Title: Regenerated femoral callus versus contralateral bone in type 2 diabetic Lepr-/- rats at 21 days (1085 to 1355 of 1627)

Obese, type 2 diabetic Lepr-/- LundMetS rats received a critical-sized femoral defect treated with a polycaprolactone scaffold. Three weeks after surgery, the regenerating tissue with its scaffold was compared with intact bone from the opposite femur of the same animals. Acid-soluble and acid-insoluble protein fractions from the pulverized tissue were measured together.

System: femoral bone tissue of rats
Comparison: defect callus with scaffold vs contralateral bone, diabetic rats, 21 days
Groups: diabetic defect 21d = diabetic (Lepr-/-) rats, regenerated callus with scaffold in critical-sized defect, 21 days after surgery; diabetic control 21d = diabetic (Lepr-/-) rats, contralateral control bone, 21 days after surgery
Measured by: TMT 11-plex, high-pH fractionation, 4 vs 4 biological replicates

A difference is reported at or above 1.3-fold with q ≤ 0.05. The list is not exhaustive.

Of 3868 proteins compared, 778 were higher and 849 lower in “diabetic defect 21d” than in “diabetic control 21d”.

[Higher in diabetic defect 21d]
Apoh [P26644]: 1.5-fold, 4/4 agree; Zfp638 [A0A8I6GDA8]: 1.5-fold, 2/2 agree; Eny2 [A0A8I5ZLL7]: 1.5-fold, 4/4 agree; Dclk1 [A0A0G2KB92]: 1.5-fold, 4/4 agree; Palm [Q920Q0]: 1.5-fold, 4/4 agree; Pdhx [A0A0G2JZH8]: 1.5-fold, 4/4 agree; Ndrg2 [Q8VBU2]: 1.5-fold, 4/4 agree; Aif1 [P55009]: 1.5-fold, 4/4 agree; Cox7b [P80431]: 1.5-fold, 4/4 agree; Abca12 [D4A7J3]: 1.5-fold, 4/4 agree; Rabl6 [D3ZKQ4]: 1.5-fold, 4/4 agree; Srp19 [A0A8I5Y7C0]: 1.5-fold, 4/4 agree; Fh [P14408]: 1.5-fold, 4/4 agree; Mtdh [Q9Z1W6]: 1.5-fold, 4/4 agree; H2afy2 [B1WC28]: 1.5-fold, 4/4 agree; Fscn1 [P85845]: 1.5-fold, 4/4 agree; Anpep [P15684]: 1.5-fold, 4/4 agree; Pdha1 [P26284]: 1.5-fold, 4/4 agree; P20759 (Ig gamma-1 chain C region): 1.5-fold, 4/4 agree; Sh3kbp1 [Q925Q9]: 1.5-fold, 4/4 agree; Itih2 [A0A8I5ZVC4]: 1.5-fold, 4/4 agree; Atp6v1f [P50408]: 1.5-fold, 4/4 agree; Gns [A0A8J8YF65]: 1.5-fold, 4/4 agree; Dpysl3 [Q62952]: 1.5-fold, 4/4 agree; Ntpcr [A0A8I6GF87]: 1.5-fold, 2/2 agree; Spryd4 [Q4FZT8]: 1.5-fold, 2/2 agree; Kng1l1 [P08932]: 1.5-fold, 4/4 agree; Ncor2 [D3ZXN9]: 1.5-fold, 4/4 agree; Capn7 [Q499T5]: 1.5-fold, 4/4 agree.
Trim33 [D3ZUM5]: 1.5-fold, 4/4 agree; Tpm4 [P09495]: 1.5-fold, 4/4 agree; Cavin4 [B1PRL5]: 1.5-fold, 4/4 agree; Czib [Q498R7]: 1.5-fold, 4/4 agree; Ccn2 [Q9R1E9]: 1.5-fold, 4/4 agree; Nufip2 [D3ZC82]: 1.5-fold, 4/4 agree; Cmya5 [M0R557]: 1.5-fold, 4/4 agree; Wnk1 [Q9JIH7]: 1.5-fold, 4/4 agree; Bola1 [Q06C60]: 1.5-fold, 4/4 agree; Zfp62 [A0A0G2K5I8]: 1.5-fold, 4/4 agree; Plin2 [A0A8I5ZQJ5]: 1.5-fold, 4/4 agree; Aak1 [A0A8I6A256]: 1.5-fold, 4/4 agree; Enah [Q5XHX3]: 1.5-fold, 4/4 agree; Ckap4 [D3ZH41]: 1.5-fold, 4/4 agree; Psap [P10960]: 1.5-fold, 4/4 agree; Ube2v2 [Q7M767]: 1.5-fold, 4/4 agree; Serping1 [Q6P734]: 1.5-fold, 4/4 agree; Ak1 [P39069]: 1.5-fold, 4/4 agree; Gpr162 [D4AAS1]: 1.5-fold, 4/4 agree; Myot [M0RCF7]: 1.5-fold, 4/4 agree; Enpp3 [P97675]: 1.5-fold, 4/4 agree; Ech1 [Q62651]: 1.5-fold, 4/4 agree; Serpina1 [P17475]: 1.5-fold, 4/4 agree; Fyco1 [A0A0G2K6G5]: 1.5-fold, 4/4 agree; Nfic [F7EL25]: 1.5-fold, 4/4 agree; Ccdc9 [A0A8I5ZP04]: 1.5-fold, 4/4 agree; Mepce [G3V656]: 1.5-fold, 4/4 agree; C3 [P01026]: 1.5-fold, 4/4 agree; Atp5mf [D3ZAF6]: 1.5-fold, 4/4 agree.
Serpinf2 [F7FHF3]: 1.5-fold, 4/4 agree; Mydgf [A0A8I5YCH2]: 1.5-fold, 4/4 agree; Cyc1 [D3ZFQ8]: 1.5-fold, 4/4 agree; Tubb2a [P85108]: 1.5-fold, 4/4 agree; Rpl17 [P24049]: 1.5-fold, 4/4 agree; Arfip1 [Q9JHU5]: 1.4-fold, 4/4 agree; Thoc2 [A0A0G2K8V3]: 1.4-fold, 4/4 agree; C4 [P08649]: 1.4-fold, 4/4 agree; Plekho2 [D3Z9K4]: 1.4-fold, 4/4 agree; Plod1 [Q63321]: 1.4-fold, 4/4 agree; Glud1 [P10860]: 1.4-fold, 4/4 agree; H1-9 [D3ZZW6]: 1.4-fold, 4/4 agree; H2az1 [P0C0S7]: 1.4-fold, 4/4 agree; Qprt [Q5I0M2]: 1.4-fold, 4/4 agree; Pdlim7 [Q9Z1Z9]: 1.4-fold, 4/4 agree; Nsfl1c [O35987]: 1.4-fold, 4/4 agree; P56571 (ES1 protein homolog, mitochondrial): 1.4-fold, 4/4 agree; Esrp2 [B2RYJ8]: 1.4-fold, 2/2 agree; Hspb6 [P97541]: 1.4-fold, 4/4 agree; Vcan [Q9ERB4]: 1.4-fold, 4/4 agree; Rps26 [P62856]: 1.4-fold, 4/4 agree; Dync1i2 [Q62871]: 1.4-fold, 4/4 agree; Ahctf1 [D3ZZZ0]: 1.4-fold, 4/4 agree; Uqcc2 [B5DFN3]: 1.4-fold, 4/4 agree; Rnf2/Ring1 [Q4KLY4]: 1.4-fold, 4/4 agree; Hdgfl2 [Q925G1]: 1.4-fold, 4/4 agree; Pea15 [Q5U318]: 1.4-fold, 4/4 agree; Csrp1 [P47875]: 1.4-fold, 4/4 agree; Septin7 [Q9WVC0]: 1.4-fold, 4/4 agree.
Mrps23 [A0A8I6AEU9]: 1.4-fold, 4/4 agree; Timm8a [Q9WVA1]: 1.4-fold, 4/4 agree; Synpo [Q9Z327]: 1.4-fold, 4/4 agree; Ambp [Q64240]: 1.4-fold, 4/4 agree; Pfdn1 [D3ZX38]: 1.4-fold, 4/4 agree; Rpl4 [P50878]: 1.4-fold, 4/4 agree; Ube2n [Q9EQX9]: 1.4-fold, 4/4 agree; H4f3 [M0R7B4]: 1.4-fold, 4/4 agree; Sp110 [Q3KRF1]: 1.4-fold, 4/4 agree; Prelp [Q9EQP5]: 1.4-fold, 4/4 agree; Cbx1 [A0A8I5ZM96]: 1.4-fold, 4/4 agree; Atxn2l [A0A8I5ZWY9]: 1.4-fold, 4/4 agree; Hibadh [P29266]: 1.4-fold, 4/4 agree; RGD1563812 [M0R5M7]: 1.4-fold, 4/4 agree; Dld [Q6P6R2]: 1.4-fold, 4/4 agree; Lmna [P48679]: 1.4-fold, 4/4 agree; Idh3B [Q68FX0]: 1.4-fold, 4/4 agree; Nfix [A0A8I6AV91]: 1.4-fold, 4/4 agree; Rwdd4 [Q569B7]: 1.4-fold, 4/4 agree; Tmod1 [P70567]: 1.4-fold, 4/4 agree; Uqcr10 [B2RYX1]: 1.4-fold, 4/4 agree; Eif3j [A0JPM9]: 1.4-fold, 4/4 agree; Acta2/Actg2 [P62738]: 1.4-fold, 4/4 agree; Ctsd [P24268]: 1.4-fold, 4/4 agree; Col15a1 [A0A0G2JV12]: 1.4-fold, 4/4 agree; A0A8I6G5H1: 1.4-fold, 4/4 agree; Atp6v1e1 [Q6PCU2]: 1.4-fold, 4/4 agree; Nid1 [F1LM84]: 1.4-fold, 4/4 agree; Purb [Q68A21]: 1.4-fold, 4/4 agree.
Cnn1 [Q08290]: 1.4-fold, 4/4 agree; Hcls1 [F7F5Q9]: 1.4-fold, 4/4 agree; Dnaja3 [G3V6I5]: 1.4-fold, 4/4 agree; Rps3 [P62909]: 1.4-fold, 4/4 agree; Eif2s2 [A0A8I6G5P0]: 1.4-fold, 4/4 agree; Agt [P01015]: 1.4-fold, 4/4 agree; Cntln [A0A8I6ASX4]: 1.4-fold, 2/2 agree; Chmp4b [M0RCH6]: 1.4-fold, 4/4 agree; Dhrs4 [Q8VID1]: 1.4-fold, 4/4 agree; Dusp3 [A0A8I6AF61]: 1.4-fold, 4/4 agree; Snca [P37377]: 1.4-fold, 4/4 agree; Myh3 [P12847]: 1.4-fold, 4/4 agree; Susd5 [D3ZSC1]: 1.4-fold, 4/4 agree; Trdn [Q9QX75]: 1.4-fold, 4/4 agree; Ndufa8 [A0A0G2JVL6]: 1.4-fold, 4/4 agree; Rps20 [P60868]: 1.4-fold, 4/4 agree; Ppt1 [P45479]: 1.4-fold, 4/4 agree; Dnajb4 [Q5XIP0]: 1.4-fold, 4/4 agree; Pecam1 [Q3SWT0]: 1.4-fold, 4/4 agree; Sumo3 [Q5XIF4]: 1.4-fold, 4/4 agree.

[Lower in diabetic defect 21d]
Me2 [D3ZJH9]: 1.5-fold, 4/4 agree; Prpf38b [Q6AXY7]: 1.5-fold, 4/4 agree; Myoc [Q9R1J4]: 1.5-fold, 4/4 agree; Dcun1d1 [A0A8I6AI94]: 1.5-fold, 4/4 agree; Tbc1d13 [D4AEG7]: 1.5-fold, 4/4 agree; Ap2a1 [D3ZUY8]: 1.5-fold, 4/4 agree; Anxa1 [P07150]: 1.5-fold, 4/4 agree; Kdm1a [A0A8I6G2K8]: 1.5-fold, 4/4 agree; Itga6 [A0A8I6G9S4]: 1.5-fold, 4/4 agree.
Mapk14 [P70618]: 1.5-fold, 4/4 agree; Atp1a1 [P06685]: 1.5-fold, 4/4 agree; Acad9 [B1WC61]: 1.5-fold, 4/4 agree; Cand1 [P97536]: 1.5-fold, 4/4 agree; Sec11a [P42667]: 1.5-fold, 4/4 agree; Ubr4 [Q2TL32]: 1.5-fold, 4/4 agree; Smarcd2 [O54772]: 1.5-fold, 4/4 agree; Ptn [P63090]: 1.5-fold, 4/4 agree; Acss1 [D3ZZN3]: 1.5-fold, 4/4 agree.
Tkfc [Q4KLZ6]: 1.5-fold, 4/4 agree; Tbcd [F1M1D5]: 1.5-fold, 4/4 agree; Plbd1 [Q5U2V4]: 1.5-fold, 4/4 agree; Tiam1 [A0A8I6AC12]: 1.5-fold, 2/2 agree; Olfml3 [B0BNI5]: 1.5-fold, 4/4 agree; Iars2 [A0A0G2K261]: 1.5-fold, 4/4 agree; Rab1b [P10536]: 1.4-fold, 4/4 agree; Arhgap25 [A0A8I6A5M6]: 1.4-fold, 2/2 agree; Csk [P32577]: 1.4-fold, 4/4 agree.
Cdc42bpa [O54874]: 1.4-fold, 4/4 agree; Flot2 [Q9Z2S9]: 1.4-fold, 4/4 agree; Adpgk [G3V784]: 1.4-fold, 4/4 agree; Abce1 [D3ZD23]: 1.4-fold, 4/4 agree; Srpk1 [A0A8I5XV63]: 1.4-fold, 4/4 agree; Myo1f [D4A7X9]: 1.4-fold, 4/4 agree; Napa [P54921]: 1.4-fold, 4/4 agree; Bpgm [Q6P6G4]: 1.4-fold, 4/4 agree; Sart3 [D3ZAS8]: 1.4-fold, 4/4 agree.
Os9 [Q5RKH6]: 1.4-fold, 4/4 agree; Lman2 [F7FPK8]: 1.4-fold, 4/4 agree; Ipo7 [D4AE96]: 1.4-fold, 4/4 agree; Dus3l [Q3KRC5]: 1.4-fold, 4/4 agree; Mogs [O88941]: 1.4-fold, 4/4 agree; Pfkl [P30835]: 1.4-fold, 4/4 agree; Stat3 [P52631]: 1.4-fold, 4/4 agree; Qars1 [Q66H61]: 1.4-fold, 4/4 agree; Stfa2l2 [A0A8I6GJV2]: 1.4-fold, 4/4 agree.
Stk38l [A0A0G2JT94]: 1.4-fold, 4/4 agree; Rab3il1 [Q99NH3]: 1.4-fold, 4/4 agree; Ap2b1 [P62944]: 1.4-fold, 4/4 agree; Nup50 [O08587]: 1.4-fold, 4/4 agree; Kpna4 [F7FQB8]: 1.4-fold, 4/4 agree; Tars1 [Q5XHY5]: 1.4-fold, 4/4 agree; Fcgrt [P13599]: 1.4-fold, 4/4 agree; Eif3b [Q4G061]: 1.4-fold, 4/4 agree; Canx [P35565]: 1.4-fold, 4/4 agree.
Usp19 [Q6J1Y9]: 1.4-fold, 4/4 agree; Hspa14 [Q6AYB4]: 1.4-fold, 4/4 agree; Prune1 [Q6AYG3]: 1.4-fold, 4/4 agree; Trap1 [Q5XHZ0]: 1.4-fold, 4/4 agree; Hars1 [A0A8J8YFS5]: 1.4-fold, 4/4 agree; Actn4 [Q9QXQ0]: 1.4-fold, 4/4 agree; Pfas [D4AB17]: 1.4-fold, 4/4 agree; Ano6 [A0A8I5ZT68]: 1.4-fold, 4/4 agree; Copb2 [O35142]: 1.4-fold, 4/4 agree.
Crocc [D4AD05]: 1.4-fold, 4/4 agree; Psmd1 [O88761]: 1.4-fold, 4/4 agree; Ier3ip1 [P85007]: 1.4-fold, 2/2 agree; Man2c1 [P21139]: 1.4-fold, 4/4 agree; Tor1aip1 [Q5PQX1]: 1.4-fold, 4/4 agree; Rars1 [P40329]: 1.4-fold, 4/4 agree; Fdps [P05369]: 1.4-fold, 4/4 agree; G6pdx [P05370]: 1.4-fold, 4/4 agree; Mbl1 [P19999]: 1.4-fold, 4/4 agree.
Gmps [Q4V7C6]: 1.4-fold, 4/4 agree; Ncf2 [A7E3N2]: 1.4-fold, 4/4 agree; Shmt2 [Q5U3Z7]: 1.4-fold, 4/4 agree; Sumo1 [Q5I0H3]: 1.4-fold, 4/4 agree; Gnl3 [Q811S9]: 1.4-fold, 4/4 agree; Loxl2 [B5DF27]: 1.4-fold, 4/4 agree; Map2k3 [F7EXM7]: 1.4-fold, 4/4 agree; Trappc3 [Q5U1Z2]: 1.4-fold, 4/4 agree; Gnaq [P82471]: 1.4-fold, 4/4 agree.
Trim25 [D4A9N5]: 1.4-fold, 4/4 agree; Gsr [P70619]: 1.4-fold, 4/4 agree; Zc3hc1 [A0A8I6AJ97]: 1.4-fold, 2/2 agree; Ndufs2 [Q641Y2]: 1.4-fold, 4/4 agree; Kpna2 [Q6P6T9]: 1.4-fold, 4/4 agree; Rpn2 [P25235]: 1.4-fold, 4/4 agree; Myo1b [Q05096]: 1.4-fold, 4/4 agree; Ap2a2 [P18484]: 1.4-fold, 4/4 agree; Hbb [P02091]: 1.4-fold, 4/4 agree.
Prkacb [P68182]: 1.4-fold, 4/4 agree; Gbe1 [A0A096MJY6]: 1.4-fold, 4/4 agree; Ap1m1 [Q32Q06]: 1.4-fold, 4/4 agree; Taok3 [Q53UA7]: 1.4-fold, 4/4 agree; Ap1g1 [A0A8I6AE72]: 1.4-fold, 4/4 agree; Dnm2 [P39052]: 1.4-fold, 4/4 agree; Mt-co2 [P00406]: 1.4-fold, 4/4 agree; A0A8I5ZX46: 1.4-fold, 4/4 agree; Elane [D4A488]: 1.4-fold, 4/4 agree.
Hnrnpll [D4A3E1]: 1.4-fold, 4/4 agree; Acly [P16638]: 1.4-fold, 4/4 agree; Ube2h [M0R4P9]: 1.4-fold, 4/4 agree; Ppp3ca [P63329]: 1.4-fold, 4/4 agree; Elac2 [Q8CGS5]: 1.4-fold, 4/4 agree; Lactb2 [Q561R9]: 1.4-fold, 4/4 agree; Abcf2 [A0A096MIV5]: 1.4-fold, 4/4 agree; Ttll12 [D4A1Q9]: 1.4-fold, 4/4 agree; Rheb [Q62639]: 1.4-fold, 4/4 agree.
Ephx2 [P80299]: 1.4-fold, 4/4 agree; Srsf5 [Q09167]: 1.4-fold, 4/4 agree; Prpf31 [D3ZI68]: 1.4-fold, 4/4 agree; Arhgef6 [Q5XXR3]: 1.4-fold, 4/4 agree; Ecpas [A0A8I6AH81]: 1.4-fold, 4/4 agree; Ddah1 [O08557]: 1.4-fold, 4/4 agree; Wdr37 [D3ZQ02]: 1.4-fold, 4/4 agree; Prpf19 [Q9JMJ4]: 1.4-fold, 4/4 agree; Rida [P52759]: 1.4-fold, 4/4 agree.
Akr1c9 [P23457]: 1.4-fold, 4/4 agree; Mettl5 [A0A8I6AKX6]: 1.4-fold, 2/2 agree; Tpp2 [Q64560]: 1.4-fold, 4/4 agree; Mcu [M0RDI5]: 1.4-fold, 4/4 agree; Ddx46 [Q62780]: 1.4-fold, 4/4 agree; Dnmt1 [Q9Z330]: 1.4-fold, 4/4 agree; Ddx3y [A0A0G2K9N3]: 1.4-fold, 4/4 agree; Dhx36 [D4A2Z8]: 1.4-fold, 4/4 agree; Htra1 [Q9QZK5]: 1.4-fold, 4/4 agree.
Gak [P97874]: 1.4-fold, 4/4 agree; Armc6 [A0A8I5ZPH0]: 1.4-fold, 4/4 agree; Prmt5 [D4A0E8]: 1.4-fold, 4/4 agree; Sars1 [Q6P799]: 1.4-fold, 4/4 agree; Eif3d [Q6AYK8]: 1.4-fold, 4/4 agree; Mre11 [Q9JIM0]: 1.4-fold, 4/4 agree; Psmd6 [F7FGV7]: 1.4-fold, 4/4 agree; Cops6 [D3ZI16]: 1.4-fold, 4/4 agree; Rabggta [Q08602]: 1.4-fold, 4/4 agree.